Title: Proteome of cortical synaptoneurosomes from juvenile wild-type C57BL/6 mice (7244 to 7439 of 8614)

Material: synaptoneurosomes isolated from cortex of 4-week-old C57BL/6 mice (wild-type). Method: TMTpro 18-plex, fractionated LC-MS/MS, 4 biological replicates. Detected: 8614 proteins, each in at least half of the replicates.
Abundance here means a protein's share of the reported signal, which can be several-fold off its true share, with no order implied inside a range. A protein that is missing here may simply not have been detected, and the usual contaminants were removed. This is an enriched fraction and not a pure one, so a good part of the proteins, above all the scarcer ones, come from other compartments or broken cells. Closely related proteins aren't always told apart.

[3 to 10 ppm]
{"gene": "Aagab", "protein_id": "Q8R2R3", "protein_name": "Alpha- and gamma-adaptin-binding protein p34", "usual_location": "cytoplasm and cytosol"}
{"gene": "Aasdhppt", "protein_id": "Q9CQF6", "protein_name": "L-aminoadipate-semialdehyde dehydrogenase-phosphopantetheinyl transferase", "usual_location": "cytoplasm and cytosol"}
{"gene": "Adgrf5", "protein_id": "G5E8Q8", "protein_name": "Adhesion G protein-coupled receptor F5", "usual_location": "cell membrane"}
{"gene": "Apbb1ip", "protein_id": "Q8R5A3", "protein_name": "Amyloid beta A4 precursor protein-binding family B member 1-interacting protein", "usual_location": "cell membrane and cell projection"}
{"gene": "Apoh", "protein_id": "Q01339", "protein_name": "Beta-2-glycoprotein 1", "usual_location": "secreted"}
{"gene": "Aqp1", "protein_id": "Q02013", "protein_name": "Aquaporin-1", "usual_location": "cell membrane"}
{"gene": "Arhgap45", "protein_id": "Q3TBD2", "protein_name": "Rho GTPase-activating protein 45", "usual_location": "cytoplasm and cell projection"}
{"gene": "Arhgap6", "protein_id": "O54834", "protein_name": "Rho GTPase-activating protein 6", "usual_location": "cytoplasm"}
{"gene": "Arid4a", "protein_id": "F8VPQ2", "protein_name": "AT-rich interactive domain-containing protein 4A", "usual_location": "nucleus"}
{"gene": "Asxl2", "protein_id": "Q8BZ32", "protein_name": "Putative Polycomb group protein ASXL2", "usual_location": "nucleus"}
{"gene": "Atad2b", "protein_id": "E9Q166", "protein_name": "ATPase family, AAA domain containing 2B", "usual_location": ""}
{"gene": "Atpsckmt", "protein_id": "Q9D1Z3", "protein_name": "ATP synthase subunit C lysine N-methyltransferase", "usual_location": "mitochondrion"}
{"gene": "Bacc1", "protein_id": "Q9DCT6", "protein_name": "BPTF-associated chromatin complex component 1", "usual_location": "nucleus"}
{"gene": "Bnip3l", "protein_id": "Q9Z2F7", "protein_name": "BCL2/adenovirus E1B 19 kDa protein-interacting protein 3-like", "usual_location": "nucleus and endoplasmic reticulum"}
{"gene": "Btd", "protein_id": "Q8CIF4", "protein_name": "Biotinidase", "usual_location": "secreted and extracellular space"}
{"gene": "Capn10", "protein_id": "Q9ESK3", "protein_name": "Calpain-10", "usual_location": ""}
{"gene": "Casp7", "protein_id": "P97864", "protein_name": "Caspase-7", "usual_location": "cytoplasm and cytosol"}
{"gene": "Ccdc59", "protein_id": "Q32M26", "protein_name": "Uncharacterized protein C11orf87 homolog", "usual_location": "membrane"}
{"gene": "Ccdc92b", "protein_id": "Q5SUE3", "protein_name": "Coiled-coil domain containing 92B", "usual_location": ""}
{"gene": "Ccnt1", "protein_id": "Q9QWV9", "protein_name": "Cyclin-T1", "usual_location": "nucleus"}
{"gene": "Cdk2ap1/Cdk2ap2", "protein_id": "O35207", "protein_name": "Cyclin-dependent kinase 2-associated protein 1", "usual_location": "nucleus and chromosome"}
{"gene": "Cdk4", "protein_id": "P30285", "protein_name": "Cyclin-dependent kinase 4", "usual_location": "cytoplasm and nucleus"}
{"gene": "Cebpz", "protein_id": "A0A0R4J046", "protein_name": "CCAAT/enhancer-binding protein zeta", "usual_location": ""}
{"gene": "Cep128", "protein_id": "Q8BI22", "protein_name": "Centrosomal protein of 128 kDa", "usual_location": "cytoplasm and cytoskeleton"}
{"gene": "Cep76", "protein_id": "Q0VEJ0", "protein_name": "Centrosomal protein of 76 kDa", "usual_location": "cytoplasm and cytoskeleton"}
{"gene": "Cers4", "protein_id": "Q9D6J1", "protein_name": "Ceramide synthase 4", "usual_location": "endoplasmic reticulum"}
{"gene": "Cetn4", "protein_id": "Q8K4K1", "protein_name": "Centrin-4", "usual_location": "cytoplasm and cytoskeleton"}
{"gene": "Cmtm6", "protein_id": "Q9CZ69", "protein_name": "CKLF-like MARVEL transmembrane domain-containing protein 6", "usual_location": "cell membrane and early endosome membrane"}
{"gene": "COA4", "protein_id": "Q8BT51", "protein_name": "Cytochrome c oxidase assembly factor 4 homolog, mitochondrial", "usual_location": "mitochondrion"}
{"gene": "Col18a1", "protein_id": "P39061", "protein_name": "Collagen alpha-1(XVIII) chain", "usual_location": "secreted and extracellular space"}
{"gene": "Colec12", "protein_id": "Q8K4Q8", "protein_name": "Collectin-12", "usual_location": "membrane"}
{"gene": "Cox11", "protein_id": "Q6P8I6", "protein_name": "Cytochrome c oxidase assembly protein COX11, mitochondrial", "usual_location": "mitochondrion"}
{"gene": "Crtc2", "protein_id": "Q3U182", "protein_name": "CREB-regulated transcription coactivator 2", "usual_location": "cytoplasm and nucleus"}
{"gene": "Crtc3", "protein_id": "Q91X84", "protein_name": "CREB-regulated transcription coactivator 3", "usual_location": "nucleus and cytoplasm"}
{"gene": "Ctdnep1", "protein_id": "Q3TP92", "protein_name": "CTD nuclear envelope phosphatase 1", "usual_location": "endoplasmic reticulum and nucleus"}
{"gene": "Ctdsp1", "protein_id": "P58466", "protein_name": "Carboxy-terminal domain RNA polymerase II polypeptide A small phosphatase 1", "usual_location": "nucleus"}
{"gene": "Ctsc", "protein_id": "P97821", "protein_name": "Dipeptidyl peptidase 1", "usual_location": "lysosome"}
{"gene": "Cwc27", "protein_id": "Q3TKY6", "protein_name": "Spliceosome-associated protein CWC27 homolog", "usual_location": "nucleus"}
{"gene": "Cxcl14", "protein_id": "Q9WUQ5", "protein_name": "C-X-C motif chemokine 14", "usual_location": "secreted"}
{"gene": "Cys1", "protein_id": "A0A0R4J216", "protein_name": "Cystin 1", "usual_location": ""}
{"gene": "Dcaf13", "protein_id": "Q6PAC3", "protein_name": "DDB1- and CUL4-associated factor 13", "usual_location": "nucleus and nucleolus"}
{"gene": "Derpc", "protein_id": "P0CG14", "protein_name": "Decreased expression in renal and prostate cancer protein", "usual_location": "nucleus"}
{"gene": "Dgcr2", "protein_id": "P98154", "protein_name": "Integral membrane protein DGCR2/IDD", "usual_location": "membrane"}
{"gene": "Dhx8", "protein_id": "A2A4P0", "protein_name": "ATP-dependent RNA helicase DHX8", "usual_location": "nucleus"}
{"gene": "Dmac2", "protein_id": "Q9D7K5", "protein_name": "Distal membrane-arm assembly complex protein 2", "usual_location": "mitochondrion"}
{"gene": "Dnajc18", "protein_id": "Q9CZJ9", "protein_name": "DnaJ homolog subfamily C member 18", "usual_location": "endoplasmic reticulum"}
{"gene": "Dnajc28", "protein_id": "Q8VCE1", "protein_name": "DnaJ homolog subfamily C member 28", "usual_location": ""}
{"gene": "Dohh", "protein_id": "Q99LN9", "protein_name": "Deoxyhypusine hydroxylase", "usual_location": ""}
{"gene": "Ece2/Eef1akmt4-Ece2", "protein_id": "B2RQR8", "protein_name": "Endothelin-converting enzyme 2", "usual_location": "Golgi and cytoplasmic vesicle"}
{"gene": "Ehbp1l1", "protein_id": "Q99MS7", "protein_name": "EH domain-binding protein 1-like protein 1", "usual_location": "endosome and recycling endosome"}
{"gene": "Epn3", "protein_id": "Q91W69", "protein_name": "Epsin-3", "usual_location": "cytoplasm and cell cortex"}
{"gene": "Ercc1", "protein_id": "P07903", "protein_name": "DNA excision repair protein ERCC-1", "usual_location": "nucleus"}
{"gene": "Ero1b", "protein_id": "Q8R2E9", "protein_name": "ERO1-like protein beta", "usual_location": "endoplasmic reticulum"}
{"gene": "Etnppl", "protein_id": "Q8BWU8", "protein_name": "Ethanolamine-phosphate phospho-lyase", "usual_location": "mitochondrion"}
{"gene": "Exosc4", "protein_id": "Q921I9", "protein_name": "Exosome complex component RRP41", "usual_location": "cytoplasm and nucleus"}
{"gene": "Fbxo11", "protein_id": "Q7TPD1", "protein_name": "F-box only protein 11", "usual_location": "nucleus and chromosome"}
{"gene": "Fras1", "protein_id": "Q80T14", "protein_name": "Extracellular matrix organizing protein FRAS1", "usual_location": "cell membrane"}
{"gene": "Frg1", "protein_id": "P97376", "protein_name": "Protein FRG1", "usual_location": "nucleus and cajal body"}
{"gene": "Frmd6", "protein_id": "Q8C0V9", "protein_name": "FERM domain-containing protein 6", "usual_location": "cytoplasm and cell membrane"}
{"gene": "Galnt13", "protein_id": "Q8CF93", "protein_name": "Polypeptide N-acetylgalactosaminyltransferase 13", "usual_location": "Golgi"}
{"gene": "Ggact", "protein_id": "Q923B0", "protein_name": "Gamma-glutamylaminecyclotransferase", "usual_location": ""}
{"gene": "Ggh", "protein_id": "Q9Z0L8", "protein_name": "Gamma-glutamyl hydrolase", "usual_location": "secreted and extracellular space"}
{"gene": "Glra3/Glra4", "protein_id": "Q91XP5", "protein_name": "Glycine receptor subunit alpha-3", "usual_location": "postsynaptic cell membrane and synapse"}
{"gene": "Gpat3", "protein_id": "Q8C0N2", "protein_name": "Glycerol-3-phosphate acyltransferase 3", "usual_location": "endoplasmic reticulum"}
{"gene": "Gpn1", "protein_id": "Q8VCE2", "protein_name": "GPN-loop GTPase 1", "usual_location": "cytoplasm and nucleus"}
{"gene": "Gtf2a2/Ankrd11", "protein_id": "Q80ZM7", "protein_name": "Transcription initiation factor IIA subunit 2", "usual_location": "nucleus"}
{"gene": "H2-K1", "protein_id": "P01901", "protein_name": "H-2 class I histocompatibility antigen, K-B alpha chain", "usual_location": "membrane"}
{"gene": "Hacd2", "protein_id": "Q9D3B1", "protein_name": "Very-long-chain (3R)-3-hydroxyacyl-CoA dehydratase 2", "usual_location": "endoplasmic reticulum"}
{"gene": "Hmcn1", "protein_id": "D3YXG0", "protein_name": "Hemicentin-1", "usual_location": "secreted and extracellular space"}
{"gene": "Hmgb2", "protein_id": "P30681", "protein_name": "High mobility group protein B2", "usual_location": "nucleus and chromosome"}
{"gene": "Hsf1", "protein_id": "P38532", "protein_name": "Heat shock factor protein 1", "usual_location": "nucleus and cytoplasm"}
{"gene": "Ibtk", "protein_id": "Q6ZPR6", "protein_name": "Inhibitor of Bruton tyrosine kinase", "usual_location": "cytoplasm and membrane"}
{"gene": "Igfbp5", "protein_id": "Q07079", "protein_name": "Insulin-like growth factor-binding protein 5", "usual_location": "secreted and cytoplasm"}
{"gene": "Ighg2b", "protein_id": "P01867", "protein_name": "Immunoglobulin heavy constant gamma 2B", "usual_location": "cell membrane and secreted"}
{"gene": "Ipo8", "protein_id": "Q7TMY7", "protein_name": "Importin-8", "usual_location": "cytoplasm and nucleus"}
{"gene": "Itih1", "protein_id": "Q61702", "protein_name": "Inter-alpha-trypsin inhibitor heavy chain H1", "usual_location": "secreted"}
{"gene": "Josd2", "protein_id": "Q9CR30", "protein_name": "Josephin-2", "usual_location": "cytoplasm and cytosol"}
{"gene": "Jund/Jun", "protein_id": "P15066", "protein_name": "Transcription factor JunD", "usual_location": "nucleus"}
{"gene": "Katnip", "protein_id": "Q8C753", "protein_name": "Katanin-interacting protein", "usual_location": "cytoplasm and cytoskeleton"}
{"gene": "Kcnh2", "protein_id": "O35219", "protein_name": "Voltage-gated inwardly rectifying potassium channel KCNH2", "usual_location": "cell membrane"}
{"gene": "Kcns2", "protein_id": "O35174", "protein_name": "Delayed-rectifier potassium channel regulatory subunit KCNS2", "usual_location": "cell membrane"}
{"gene": "Kctd5", "protein_id": "Q8VC57", "protein_name": "BTB/POZ domain-containing protein KCTD5", "usual_location": "cytoplasm and cytosol"}
{"gene": "Kif1c", "protein_id": "O35071", "protein_name": "Kinesin-like protein KIF1C", "usual_location": "cytoplasm and cytoskeleton"}
{"gene": "Large1", "protein_id": "Q9Z1M7", "protein_name": "Xylosyl- and glucuronyltransferase LARGE1", "usual_location": "Golgi"}
{"gene": "Lcat", "protein_id": "P16301", "protein_name": "Phosphatidylcholine-sterol acyltransferase", "usual_location": "secreted"}
{"gene": "Lpl", "protein_id": "P11152", "protein_name": "Lipoprotein lipase", "usual_location": "cell membrane and secreted"}
{"gene": "Lratd2", "protein_id": "D3YXJ5", "protein_name": "LRAT domain containing 1", "usual_location": ""}
{"gene": "Lrrc58", "protein_id": "Q3UGP9", "protein_name": "Leucine-rich repeat-containing protein 58", "usual_location": ""}
{"gene": "Lsg1", "protein_id": "Q3UM18", "protein_name": "Large subunit GTPase 1 homolog", "usual_location": "cytoplasm and endoplasmic reticulum"}
{"gene": "Lsm7", "protein_id": "Q9CQQ8", "protein_name": "U6 snRNA-associated Sm-like protein LSm7", "usual_location": "nucleus"}
{"gene": "Max", "protein_id": "P28574", "protein_name": "Protein max", "usual_location": "nucleus and cell projection"}
{"gene": "Med4", "protein_id": "Q9CQA5", "protein_name": "Mediator of RNA polymerase II transcription subunit 4", "usual_location": "nucleus"}
{"gene": "Mef2c", "protein_id": "Q8CFN5", "protein_name": "Myocyte-specific enhancer factor 2C", "usual_location": "nucleus and cytoplasm"}
{"gene": "Meis2/Meis1", "protein_id": "P97367", "protein_name": "Homeobox protein Meis2", "usual_location": "nucleus and cytoplasm"}
{"gene": "Mest", "protein_id": "Q07646", "protein_name": "Mesoderm-specific transcript protein", "usual_location": "endoplasmic reticulum"}
{"gene": "Mettl2", "protein_id": "Q8BMK1", "protein_name": "tRNA N(3)-cytidine methyltransferase METTL2", "usual_location": "cytoplasm"}
{"gene": "Mindy4", "protein_id": "Q3UQI9", "protein_name": "Probable ubiquitin carboxyl-terminal hydrolase MINDY-4", "usual_location": ""}
{"gene": "Morc2a", "protein_id": "Q69ZX6", "protein_name": "ATPase MORC2A", "usual_location": "nucleus and cytoplasm"}
{"gene": "Morf4l2", "protein_id": "Q9R0Q4", "protein_name": "Mortality factor 4-like protein 2", "usual_location": "nucleus"}
{"gene": "Mrps18b", "protein_id": "Q99N84", "protein_name": "Small ribosomal subunit protein mS40", "usual_location": "mitochondrion"}
{"gene": "Msl1", "protein_id": "Q6PDM1", "protein_name": "Male-specific lethal 1 homolog", "usual_location": "nucleus and nucleoplasm"}
{"gene": "Mttp", "protein_id": "O08601", "protein_name": "Microsomal triglyceride transfer protein large subunit", "usual_location": "endoplasmic reticulum and Golgi"}
{"gene": "Mturn", "protein_id": "Q8CGA4", "protein_name": "Maturin", "usual_location": "cytoplasm"}
{"gene": "Myl12a", "protein_id": "Q6ZWQ9", "protein_name": "Myosin, light chain 12A, regulatory, non-sarcomeric", "usual_location": ""}
{"gene": "N4bp2l2", "protein_id": "Q8JZS6", "protein_name": "NEDD4-binding protein 2-like 2", "usual_location": ""}
{"gene": "Naa12", "protein_id": "Q9CQX6", "protein_name": "N-terminal amino-acid N(alpha)-acetyltransferase NatA", "usual_location": ""}
{"gene": "Natd1", "protein_id": "Q9DBW3", "protein_name": "Protein NATD1", "usual_location": ""}
{"gene": "Nol10", "protein_id": "Q5RJG1", "protein_name": "Nucleolar protein 10", "usual_location": "nucleus and nucleolus"}
{"gene": "Nsd3", "protein_id": "Q6P2L6", "protein_name": "Histone-lysine N-methyltransferase NSD3", "usual_location": "nucleus and chromosome"}
{"gene": "Nsrp1", "protein_id": "Q5NCR9", "protein_name": "Nuclear speckle splicing regulatory protein 1", "usual_location": "nucleus"}
{"gene": "Nudt14", "protein_id": "Q9D142", "protein_name": "Uridine diphosphate glucose pyrophosphatase NUDT14", "usual_location": "cytoplasm"}
{"gene": "Nxph3", "protein_id": "Q91VX5", "protein_name": "Neurexophilin-3", "usual_location": "secreted"}
{"gene": "Oprl1", "protein_id": "P35377", "protein_name": "Nociceptin receptor", "usual_location": "cell membrane and cytoplasmic vesicle"}
{"gene": "Ormdl3", "protein_id": "Q9CPZ6", "protein_name": "ORM1-like protein 3", "usual_location": "endoplasmic reticulum"}
{"gene": "Paat", "protein_id": "Q9D2Q3", "protein_name": "ATPase PAAT", "usual_location": "cytoplasm and mitochondrion"}
{"gene": "Pbx1/Pbx2", "protein_id": "P41778", "protein_name": "Pre-B-cell leukemia transcription factor 1", "usual_location": "nucleus"}
{"gene": "Pcdh15", "protein_id": "Q99PJ1", "protein_name": "Protocadherin-15", "usual_location": "cell membrane and secreted"}
{"gene": "Pcdhga10", "protein_id": "Q91XY9", "protein_name": "Protocadherin gamma A10", "usual_location": ""}
{"gene": "Pdlim4", "protein_id": "P70271", "protein_name": "PDZ and LIM domain protein 4", "usual_location": "cytoplasm and cytoskeleton"}
{"gene": "Pecr", "protein_id": "Q99MZ7", "protein_name": "Peroxisomal trans-2-enoyl-CoA reductase", "usual_location": "peroxisome"}
{"gene": "Pgm5", "protein_id": "Q8BZF8", "protein_name": "Phosphoglucomutase-like protein 5", "usual_location": "cell junction and adherens junction"}
{"gene": "Plekhm3", "protein_id": "Q8BM47", "protein_name": "Pleckstrin homology domain-containing family M member 3", "usual_location": "cytoplasm and Golgi"}
{"gene": "Pnpla7", "protein_id": "A2AJ88", "protein_name": "Patatin-like phospholipase domain-containing protein 7", "usual_location": "endoplasmic reticulum and lipid droplet"}
{"gene": "Pofut1", "protein_id": "Q91ZW2", "protein_name": "GDP-fucose protein O-fucosyltransferase 1", "usual_location": "endoplasmic reticulum"}
{"gene": "Poglut3", "protein_id": "G5E897", "protein_name": "Protein O-glucosyltransferase 3", "usual_location": "endoplasmic reticulum"}
{"gene": "Polr1c", "protein_id": "P52432", "protein_name": "DNA-directed RNA polymerases I and III subunit RPAC1", "usual_location": "nucleus and cytoplasm"}
{"gene": "Polr2d", "protein_id": "Q9D7M8", "protein_name": "DNA-directed RNA polymerase II subunit RPB4", "usual_location": "nucleus"}
{"gene": "Polr2j", "protein_id": "O08740", "protein_name": "DNA-directed RNA polymerase II subunit RPB11", "usual_location": "nucleus"}
{"gene": "Polr3d", "protein_id": "Q91WD1", "protein_name": "DNA-directed RNA polymerase III subunit RPC4", "usual_location": "nucleus"}
{"gene": "Pop7", "protein_id": "Q9DCH2", "protein_name": "Ribonuclease P protein subunit p20", "usual_location": "nucleus and nucleolus"}
{"gene": "Ppdpf", "protein_id": "Q9CR37", "protein_name": "Pancreatic progenitor cell differentiation and proliferation factor", "usual_location": ""}
{"gene": "Prkd1", "protein_id": "Q62101", "protein_name": "Serine/threonine-protein kinase D1", "usual_location": "cytoplasm and cell membrane"}
{"gene": "Prpf39", "protein_id": "Q8K2Z2", "protein_name": "Pre-mRNA-processing factor 39", "usual_location": "nucleus"}
{"gene": "Prr3", "protein_id": "Q811B5", "protein_name": "Proline-rich protein 3", "usual_location": ""}
{"gene": "Ptrh1", "protein_id": "Q8BW00", "protein_name": "Probable peptidyl-tRNA hydrolase", "usual_location": ""}
{"gene": "Pus7", "protein_id": "Q91VU7", "protein_name": "Pseudouridylate synthase 7 homolog", "usual_location": "nucleus"}
{"gene": "Q9CRC3", "protein_id": "Q9CRC3", "protein_name": "UPF0235 protein C15orf40 homolog", "usual_location": ""}
{"gene": "Q9D7E4", "protein_id": "Q9D7E4", "protein_name": "UPF0449 protein C19orf25 homolog", "usual_location": ""}
{"gene": "Qpct", "protein_id": "Q9CYK2", "protein_name": "Glutaminyl-peptide cyclotransferase", "usual_location": "secreted"}
{"gene": "Qsox2", "protein_id": "Q3TMX7", "protein_name": "Sulfhydryl oxidase 2", "usual_location": "membrane"}
{"gene": "Rcan3", "protein_id": "Q9JKK0", "protein_name": "Calcipressin-3", "usual_location": ""}
{"gene": "Rchy1", "protein_id": "Q9CR50", "protein_name": "RING finger and CHY zinc finger domain-containing protein 1", "usual_location": "nucleus and cytoplasm"}
{"gene": "Rell1", "protein_id": "Q8K2J7", "protein_name": "RELT-like protein 1", "usual_location": "cell membrane"}
{"gene": "Renbp", "protein_id": "P82343", "protein_name": "N-acylglucosamine 2-epimerase", "usual_location": ""}
{"gene": "Rfc3", "protein_id": "Q8R323", "protein_name": "Replication factor C subunit 3", "usual_location": "nucleus"}
{"gene": "Rhbdd2", "protein_id": "Q8VEK2", "protein_name": "Rhomboid domain-containing protein 2", "usual_location": "Golgi"}
{"gene": "Ric1", "protein_id": "Q69ZJ7", "protein_name": "Guanine nucleotide exchange factor subunit RIC1", "usual_location": "cytoplasm and cytosol"}
{"gene": "Riok3", "protein_id": "Q9DBU3", "protein_name": "Serine/threonine-protein kinase RIO3", "usual_location": "cytoplasm"}
{"gene": "Rnase4", "protein_id": "Q9JJH1", "protein_name": "Ribonuclease 4", "usual_location": "secreted"}
{"gene": "Rnf181", "protein_id": "Q9CY62", "protein_name": "E3 ubiquitin-protein ligase RNF181", "usual_location": ""}
{"gene": "Rnf220", "protein_id": "Q6PDX6", "protein_name": "E3 ubiquitin-protein ligase Rnf220", "usual_location": "cytoplasm and nucleus"}
{"gene": "Rngtt", "protein_id": "O55236", "protein_name": "mRNA-capping enzyme", "usual_location": "nucleus"}
{"gene": "Rubcn", "protein_id": "Q80U62", "protein_name": "Run domain Beclin-1-interacting and cysteine-rich domain-containing protein", "usual_location": "late endosome and lysosome"}
{"gene": "S100a5", "protein_id": "P63084", "protein_name": "Protein S100-A5", "usual_location": ""}
{"gene": "S100a9", "protein_id": "P31725", "protein_name": "Protein S100-A9", "usual_location": "secreted and cytoplasm"}
{"gene": "Sema4g", "protein_id": "Q9WUH7", "protein_name": "Semaphorin-4G", "usual_location": "cell membrane"}
{"gene": "Serpina1b", "protein_id": "P22599", "protein_name": "Alpha-1-antitrypsin 1-2", "usual_location": "secreted"}
{"gene": "Sft2d2", "protein_id": "Q8VD57", "protein_name": "Vesicle transport protein SFT2B", "usual_location": "membrane"}
{"gene": "Siae", "protein_id": "P70665", "protein_name": "Sialate O-acetylesterase", "usual_location": "lysosome and cytoplasm"}
{"gene": "Slc4a1ap", "protein_id": "E9Q585", "protein_name": "Solute carrier family 4 (anion exchanger), member 1, adaptor protein", "usual_location": ""}
{"gene": "Slc52a2", "protein_id": "Q9D8F3", "protein_name": "Solute carrier family 52, riboflavin transporter, member 2", "usual_location": "cell membrane"}
{"gene": "Snrnp27", "protein_id": "Q8K194", "protein_name": "U4/U6.U5 small nuclear ribonucleoprotein 27 kDa protein", "usual_location": "nucleus"}
{"gene": "Snx9", "protein_id": "Q91VH2", "protein_name": "Sorting nexin-9", "usual_location": "cytoplasmic vesicle membrane and cell membrane"}
{"gene": "Stk26", "protein_id": "Q99JT2", "protein_name": "Serine/threonine-protein kinase 26", "usual_location": "cytoplasm and Golgi"}
{"gene": "Sugp1", "protein_id": "Q8CH02", "protein_name": "SURP and G-patch domain-containing protein 1", "usual_location": "nucleus"}
{"gene": "Synj2", "protein_id": "Q9D2G5", "protein_name": "Synaptojanin-2", "usual_location": "cytoplasm and cell membrane"}
{"gene": "Tab2", "protein_id": "Q99K90", "protein_name": "TGF-beta-activated kinase 1 and MAP3K7-binding protein 2", "usual_location": "membrane and endosome membrane"}
{"gene": "Tac1", "protein_id": "P41539", "protein_name": "Protachykinin-1", "usual_location": "secreted"}
{"gene": "Tdp2", "protein_id": "Q9JJX7", "protein_name": "Tyrosyl-DNA phosphodiesterase 2", "usual_location": "nucleus and pml body"}
{"gene": "Tfeb", "protein_id": "Q9R210", "protein_name": "Transcription factor EB", "usual_location": "nucleus and cytoplasm"}
{"gene": "Thsd7b", "protein_id": "Q6P4U0", "protein_name": "Thrombospondin type-1 domain-containing protein 7B", "usual_location": "membrane"}
{"gene": "Tia1", "protein_id": "Q8CII5", "protein_name": "Cytotoxic granule-associated RNA binding protein 1", "usual_location": ""}
{"gene": "Tmem127", "protein_id": "Q8BGP5", "protein_name": "Transmembrane protein 127", "usual_location": "cell membrane and cytoplasm"}
{"gene": "Tmem161b", "protein_id": "Q8C2L6", "protein_name": "Transmembrane protein 161B", "usual_location": "cell membrane"}
{"gene": "Tmem240", "protein_id": "B2RWJ3", "protein_name": "Transmembrane protein 240", "usual_location": "synapse and cell membrane"}
{"gene": "Tmem260", "protein_id": "Q8BMD6", "protein_name": "Protein O-mannosyl-transferase TMEM260", "usual_location": "endoplasmic reticulum"}
{"gene": "Tox2", "protein_id": "E9Q0B9", "protein_name": "TOX high mobility group box family member 2", "usual_location": ""}
{"gene": "Tpbgl", "protein_id": "Q8C013", "protein_name": "Trophoblast glycoprotein-like", "usual_location": "membrane"}
{"gene": "Tspyl1", "protein_id": "O88852", "protein_name": "Testis-specific Y-encoded-like protein 1", "usual_location": "nucleus and nucleolus"}
{"gene": "Tssc4", "protein_id": "Q9JHE7", "protein_name": "U5 small nuclear ribonucleoprotein TSSC4", "usual_location": "nucleus and cytoplasm"}
{"gene": "Ttc33", "protein_id": "Q9D6K7", "protein_name": "Tetratricopeptide repeat protein 33", "usual_location": ""}
{"gene": "Tut4", "protein_id": "B2RX14", "protein_name": "Terminal uridylyltransferase 4", "usual_location": "nucleus and cytoplasm"}
{"gene": "Ube2w", "protein_id": "Q8VDW4", "protein_name": "Ubiquitin-conjugating enzyme E2 W", "usual_location": "nucleus"}
{"gene": "Ubiad1", "protein_id": "Q9DC60", "protein_name": "UbiA prenyltransferase domain-containing protein 1", "usual_location": "endoplasmic reticulum and Golgi"}
{"gene": "Unc93b1", "protein_id": "Q8VCW4", "protein_name": "Protein unc-93 homolog B1", "usual_location": "endoplasmic reticulum and endosome"}
{"gene": "Unkl", "protein_id": "Q5FWH2", "protein_name": "Putative E3 ubiquitin-protein ligase UNKL", "usual_location": "cytoplasm and nucleus"}
{"gene": "Usf2", "protein_id": "Q64705", "protein_name": "Upstream stimulatory factor 2", "usual_location": "nucleus"}
{"gene": "Usp38", "protein_id": "Q8BW70", "protein_name": "Ubiquitin carboxyl-terminal hydrolase 38", "usual_location": "cytoplasm and nucleus"}
{"gene": "Uxs1", "protein_id": "Q91XL3", "protein_name": "UDP-glucuronic acid decarboxylase 1", "usual_location": "Golgi"}
{"gene": "Vstm2b", "protein_id": "Q9JME9", "protein_name": "V-set and transmembrane domain-containing protein 2B", "usual_location": "membrane"}
{"gene": "Xpc", "protein_id": "P51612", "protein_name": "DNA repair protein complementing XP-C cells homolog", "usual_location": "nucleus and chromosome"}
{"gene": "Zdhhc14", "protein_id": "Q8BQQ1", "protein_name": "Palmitoyltransferase ZDHHC14", "usual_location": "endoplasmic reticulum and Golgi"}
{"gene": "Zeb1", "protein_id": "Q64318", "protein_name": "Zinc finger E-box-binding homeobox 1", "usual_location": "nucleus"}
{"gene": "Zfand6", "protein_id": "Q9DCH6", "protein_name": "AN1-type zinc finger protein 6", "usual_location": "cytoplasm"}
{"gene": "Zhx2", "protein_id": "Q8C0C0", "protein_name": "Zinc fingers and homeoboxes protein 2", "usual_location": "nucleus"}
{"gene": "Zmiz1/Zmiz2", "protein_id": "Q6P1E1", "protein_name": "Zinc finger MIZ domain-containing protein 1", "usual_location": "nucleus and nucleoplasm"}